Lanosterol 14-alpha demethylase (CYP51A1), Sus scrofa

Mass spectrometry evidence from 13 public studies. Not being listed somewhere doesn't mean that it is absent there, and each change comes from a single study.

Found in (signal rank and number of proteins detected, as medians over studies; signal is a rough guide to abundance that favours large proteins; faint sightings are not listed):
- stomach fundus; no. 560 of 2400 (1 study)
- anterior pituitary cells; no. 1000 of 6400 (1 study)
- pancreatic ductal organoids; no. 1300 of 8300 (1 study)
- jejunum; no. 830 of 3500 (1 study)
- cecum; no. 910 of 3500 (1 study)
- IPEC-J2 cells (Sus scrofa with Salmonella enterica); no. 720 of 2100 (1 study)
- IPEC-J2 cells; no. 810 of 2000 (1 study)
- liver; no. 1300 of 3700 (2 studies, 730 to 1800)
- liver; no. 820 of 1500 (1 study)
- stomach pylorus; no. 1200 of 3000 (1 study)
- granulosa cells; no. 1500 of 3100 (1 study)
- proximal colon; no. 1600 of 3500 (1 study)
- WSL cells; no. 1900 of 3600 (1 study)
- distal colon; no. 1800 of 3200 (1 study)
- duodenum; no. 2000 of 3500 (1 study)
- pancreas; no. 3200 of 6500 (2 studies, 3000 to 3300)
- ileum; no. 2300 of 3300 (1 study)

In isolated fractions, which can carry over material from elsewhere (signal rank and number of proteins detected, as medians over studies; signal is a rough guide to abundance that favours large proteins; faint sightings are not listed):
- liver, microsomes; no. 300 of 1800 (1 study)

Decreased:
- liver microsomes of Göttingen minipigs; postnatal day 28 vs adult: 23-fold (n=4)
- liver microsomes of Göttingen minipigs; postnatal day 7 vs adult: 28-fold (n=4)
- liver microsomes of Göttingen minipigs; postnatal day 3 vs adult: 9.8-fold (n=4)
- liver microsomes of Göttingen minipigs; postnatal day 1 vs adult: 9.8-fold (n=4)
- liver microsomes of Göttingen minipigs; gestational day 108 vs adult: 8.3-fold (n=4)